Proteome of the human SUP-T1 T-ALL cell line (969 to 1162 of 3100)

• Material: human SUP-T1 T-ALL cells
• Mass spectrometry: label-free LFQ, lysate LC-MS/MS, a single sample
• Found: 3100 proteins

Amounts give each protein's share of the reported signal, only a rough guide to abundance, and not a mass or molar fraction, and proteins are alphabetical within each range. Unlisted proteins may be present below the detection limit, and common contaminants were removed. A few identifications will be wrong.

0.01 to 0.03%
Symbol	Protein id	Protein
ABCF1	Q8NE71	ATP-binding cassette sub-family F member 1
ABCF2	Q9UG63	ATP-binding cassette sub-family F member 2
ABHD10	Q9NUJ1	Palmitoyl-protein thioesterase ABHD10, mitochondrial
ACADVL	P49748	Very long-chain specific acyl-CoA dehydrogenase, mitochondrial
ADRM1	Q16186	Proteasomal ubiquitin receptor ADRM1
AHCYL1	O43865	S-adenosylhomocysteine hydrolase-like protein 1
AIMP2	Q13155	Aminoacyl tRNA synthase complex-interacting multifunctional protein 2
ARAF	P10398	Serine/threonine-protein kinase A-Raf
ARF4	P18085	ADP-ribosylation factor 4
ATL3	Q6DD88	Atlastin-3
ATP1B3	P54709	Sodium/potassium-transporting ATPase subunit beta-3
ATP5MG	O75964	ATP synthase F(0) complex subunit g, mitochondrial
BAG2	O95816	BAG family molecular chaperone regulator 2
BAIAP2	Q9UQB8	BAR/IMD domain-containing adapter protein 2
BRIX1	Q8TDN6	Ribosome biogenesis protein BRX1 homolog
BZW1	Q7L1Q6	eIF5-mimic protein 2
CARHSP1	Q9Y2V2	Calcium-regulated heat-stable protein 1
CBFB	Q13951	Core-binding factor subunit beta
CCAR1	Q8IX12	Cell division cycle and apoptosis regulator protein 1
CDK2	P24941	Cyclin-dependent kinase 2
CELF1	Q92879	CUGBP Elav-like family member 1
CHCHD3	Q9NX63	MICOS complex subunit MIC19
CIAPIN1	Q6FI81	Anamorsin
CIRBP	Q14011	Cold-inducible RNA-binding protein
CLTB	P09497	Clathrin light chain B
CNN2	Q99439	Calponin-2
CNPY2	Q9Y2B0	Protein canopy homolog 2
COPG2/PIGB	Q9UBF2	Coatomer subunit gamma-2
COPS2	P61201	COP9 signalosome complex subunit 2
CORO7/PAM16	P57737	Coronin-7
COX5B	P10606	Cytochrome c oxidase subunit 5B, mitochondrial
CTSC	P53634	Dipeptidyl peptidase 1
CYB5B	O43169	Cytochrome b5 type B
CYCS	P99999	Cytochrome c
DDX24	Q9GZR7	ATP-dependent RNA helicase DDX24
DHFR/DHFR2	P00374	Dihydrofolate reductase
DHPS	P49366	Deoxyhypusine synthase
DYNC1LI1	Q9Y6G9	Cytoplasmic dynein 1 light intermediate chain 1
EBNA1BP2	Q99848	Probable rRNA-processing protein EBP2
EIF1	P41567	Eukaryotic translation initiation factor 1
EIF1AY	O14602	Eukaryotic translation initiation factor 1A, Y-chromosomal
EIF2A	Q9BY44	Eukaryotic translation initiation factor 2A
ELAC2	Q9BQ52	Zinc phosphodiesterase ELAC protein 2
ERP44	Q9BS26	Endoplasmic reticulum resident protein 44
ESYT2	A0FGR8	Extended synaptotagmin-2
GATAD2A	Q86YP4	Transcriptional repressor p66-alpha
GDI1	P31150	Rab GDP dissociation inhibitor alpha
GET3	O43681	ATPase GET3
GNAI3/GNAO1/GNAT1/…	P08754	Guanine nucleotide-binding protein G(i) subunit alpha-3
GNB2	P62879	Guanine nucleotide-binding protein G(I)/G(S)/G(T) subunit beta-2
GTPBP4	Q9BZE4	GTP-binding protein 4
H1-10	Q92522	Histone H1.10
HEATR1	Q9H583	HEAT repeat-containing protein 1
HTATSF1	O43719	17S U2 SnRNP complex component HTATSF1
IK	Q13123	Protein Red
IPO4	Q8TEX9	Importin-4
ITGB2	P05107	Integrin beta-2
ITPA	Q9BY32	Inosine triphosphate pyrophosphatase
LAMP1	P11279	Lysosome-associated membrane glycoprotein 1
LARP1/LARP1B	Q6PKG0	La-related protein 1
LETM1	O95202	Mitochondrial proton/calcium exchanger protein
LUC7L3	O95232	Luc7-like protein 3
MAP4K4	O95819	Mitogen-activated protein kinase kinase kinase kinase 4
MAPK1	P28482	Mitogen-activated protein kinase 1
MBNL1	Q9NR56	Muscleblind-like protein 1
MCMBP	Q9BTE3	Mini-chromosome maintenance complex-binding protein
MDC1	Q14676	Mediator of DNA damage checkpoint protein 1
METAP1	P53582	Methionine aminopeptidase 1
MOB1A	Q9H8S9	MOB kinase activator 1A
MT-CO2	P00403	Cytochrome c oxidase subunit 2
MYG1	Q9HB07	MYG1 exonuclease
MYL3	P08590	Myosin light chain 3
NCAPH	Q15003	Condensin complex subunit 2
NDUFA4	O00483	Cytochrome c oxidase subunit NDUFA4
NHERF1	O14745	Na(+)/H(+) exchange regulatory cofactor NHE-RF1
NMT1	P30419	Glycylpeptide N-tetradecanoyltransferase 1
NRAS	P01111	GTPase NRas
NRDC	O43847	Nardilysin
NUP54	Q7Z3B4	Nucleoporin p54
NUP98	P52948	Nuclear pore complex protein Nup98-Nup96
OXSR1	O95747	Serine/threonine-protein kinase OSR1
PACSIN2	Q9UNF0	Protein kinase C and casein kinase substrate in neurons protein 2
PDCD11	Q14690	Protein RRP5 homolog
PDCD6	O75340	Programmed cell death protein 6
PGRMC1	O00264	Membrane-associated progesterone receptor component 1
PNPT1	Q8TCS8	Polyribonucleotide nucleotidyltransferase 1, mitochondrial
POLA1	P09884	DNA polymerase alpha catalytic subunit
POLDIP3	Q9BY77	Polymerase delta-interacting protein 3
POLR2B	P30876	DNA-directed RNA polymerase II subunit RPB2
POLR2H	P52434	DNA-directed RNA polymerases I, II, and III subunit RPABC3
PPIL1	Q9Y3C6	Peptidyl-prolyl cis-trans isomerase-like 1
PRPF31	Q8WWY3	U4/U6 small nuclear ribonucleoprotein Prp31
PRPSAP2	O60256	Phosphoribosyl pyrophosphate synthase-associated protein 2
PSMB4	P28070	Proteasome subunit beta type-4
PSMD10	O75832	26S proteasome non-ATPase regulatory subunit 10
QPRT	Q15274	Nicotinate-nucleotide pyrophosphorylase [carboxylating]
RAB14	P61106	Ras-related protein Rab-14
RAB21	Q9UL25	Ras-related protein Rab-21
RAD21/RAD21L1	O60216	Double-strand-break repair protein rad21 homolog
RAVER1	Q8IY67	Ribonucleoprotein PTB-binding 1
RCN2	Q14257	Reticulocalbin-2
RFC1	P35251	Replication factor C subunit 1
RFC5	P40937	Replication factor C subunit 5
RNASEH2C	Q8TDP1	Ribonuclease H2 subunit C
RRP1B	Q14684	Ribosomal RNA processing protein 1 homolog B
SAMM50	Q9Y512	Sorting and assembly machinery component 50 homolog
SAR1A	Q9NR31	Small COPII coat GTPase SAR1A
SDHB	P21912	Succinate dehydrogenase [ubiquinone] iron-sulfur subunit, mitochondrial
SEC16A	O15027	Protein transport protein Sec16A
SEC23B	Q15437	Protein transport protein Sec23B
SEC24C	P53992	Protein transport protein Sec24C
SEPHS1	P49903	Selenide, water dikinase 1
SEPTIN1	Q8WYJ6	Septin-1
SH2D1A	O60880	SH2 domain-containing protein 1A
SKIC8	Q9GZS3	Superkiller complex protein 8
SMARCE1	Q969G3	SWI/SNF-related matrix-associated actin-dependent regulator of chromatin subfamily E member 1
SMCHD1	A6NHR9	Structural maintenance of chromosomes flexible hinge domain-containing protein 1
SMS	P52788	Spermine synthase
SNRPA	P09012	U1 small nuclear ribonucleoprotein A
SNX3	O60493	Sorting nexin-3
SRP54	P61011	Signal recognition particle subunit SRP54
STAG2/STAG3	Q8N3U4	Cohesin subunit SA-2
STAT1	P42224	Signal transducer and activator of transcription 1-alpha/beta
STAT3	P40763	Signal transducer and activator of transcription 3
STK26/STK25	Q9P289	Serine/threonine-protein kinase 26
SUCLA2	Q9P2R7	Succinate--CoA ligase [ADP-forming] subunit beta, mitochondrial
SUPT6H	Q7KZ85	Transcription elongation factor SPT6
TAF15	Q92804	TATA-binding protein-associated factor 2N
TBCB	Q99426	Tubulin-folding cofactor B
TFAM	Q00059	Transcription factor A, mitochondrial
THOP1	P52888	Thimet oligopeptidase
TIMM13	Q9Y5L4	Mitochondrial import inner membrane translocase subunit Tim13
TIPRL	O75663	TIP41-like protein
TMED9	Q9BVK6	Transmembrane emp24 domain-containing protein 9
TNPO3	Q9Y5L0	Transportin-3
TOMM40	O96008	Mitochondrial import receptor subunit TOM40 homolog
TRMT112	Q9UI30	Multifunctional methyltransferase subunit TRM112-like protein
TSR1	Q2NL82	Pre-rRNA-processing protein TSR1 homolog
UBE2M	P61081	NEDD8-conjugating enzyme Ubc12
UBE2O	Q9C0C9	(E3-independent) E2 ubiquitin-conjugating enzyme
UBQLN1	Q9UMX0	Ubiquilin-1
UMPS	P11172	Uridine 5'-monophosphate synthase
USP39	Q53GS9	Ubiquitin carboxyl-terminal hydrolase 39
VTA1	Q9NP79	Vacuolar protein sorting-associated protein VTA1 homolog
WDR12	Q9GZL7	Ribosome biogenesis protein WDR12
WDR82	Q6UXN9	WD repeat-containing protein 82
XPNPEP1	Q9NQW7	Xaa-Pro aminopeptidase 1
XPOT	O43592	Exportin-T
ZC3HAV1	Q7Z2W4	Zinc finger CCCH-type antiviral protein 1
ZNF326	Q5BKZ1	DBIRD complex subunit ZNF326

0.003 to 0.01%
Gene	Accession	Name
ACSL3	O95573	Fatty acid CoA ligase Acsl3
AKR1A1	P14550	Aldo-keto reductase family 1 member A1
ANXA11/ANXA13	P50995	Annexin A11
APBB1IP	Q7Z5R6	Amyloid beta A4 precursor protein-binding family B member 1-interacting protein
BCL11B	Q9C0K0	B-cell lymphoma/leukemia 11B
CA8	P35219	Carbonic anhydrase-related protein
CD3D	P04234	T-cell surface glycoprotein CD3 delta chain
COPS8	Q99627	COP9 signalosome complex subunit 8
CPNE3/CPNE8/CPNE5/…	O75131	Copine-3
CPSF3	Q9UKF6	Cleavage and polyadenylation specificity factor subunit 3
DECR1	Q16698	2,4-dienoyl-CoA reductase [(3E)-enoyl-CoA-producing], mitochondrial
DNAJB1	P25685	DnaJ homolog subfamily B member 1
DNAJB11	Q9UBS4	DnaJ homolog subfamily B member 11
DYNC1I2	Q13409	Cytoplasmic dynein 1 intermediate chain 2
EFHD2/EFHD1	Q96C19	EF-hand domain-containing protein D2
GLRX	P35754	Glutaredoxin-1
GNPDA1	P46926	Glucosamine-6-phosphate deaminase 1
GRSF1	Q12849	G-rich sequence factor 1
GRWD1	Q9BQ67	Glutamate-rich WD repeat-containing protein 1
H1-3	P16402	Histone H1.3
HMGA1	P17096	High mobility group protein HMG-I/HMG-Y
ILKAP	Q9H0C8	Integrin-linked kinase-associated serine/threonine phosphatase 2C
KIF2A/KIF2B	O00139	Kinesin-like protein KIF2A
LANCL1	O43813	Glutathione S-transferase LANCL1
LSM2	Q9Y333	U6 snRNA-associated Sm-like protein LSm2
MAPRE2	Q15555	Microtubule-associated protein RP/EB family member 2
MTAP	Q13126	S-methyl-5'-thioadenosine phosphorylase
MTCH2	Q9Y6C9	Mitochondrial carrier homolog 2
NOC2L	Q9Y3T9	Nucleolar complex protein 2 homolog
PPID	Q08752	Peptidyl-prolyl cis-trans isomerase D
PPP1R7	Q15435	Protein phosphatase 1 regulatory subunit 7
PPP3CA	Q08209	Protein phosphatase 3 catalytic subunit alpha
PSMB7	Q99436	Proteasome subunit beta type-7
PTPN1	P18031	Tyrosine-protein phosphatase non-receptor type 1
QDPR	P09417	Dihydropteridine reductase
RAB2A	P61019	Ras-related protein Rab-2A
RBM26	Q5T8P6	RNA-binding protein 26
SMNDC1	O75940	Survival of motor neuron-related-splicing factor 30
SNX2	O60749	Sorting nexin-2
SNX5	Q9Y5X3	Sorting nexin-5
SRPK1/SRPK3	Q96SB4	SRSF protein kinase 1
TCOF1	Q13428	Treacle protein
UBQLN4	Q9NRR5	Ubiquilin-4
XPO7	Q9UIA9	Exportin-7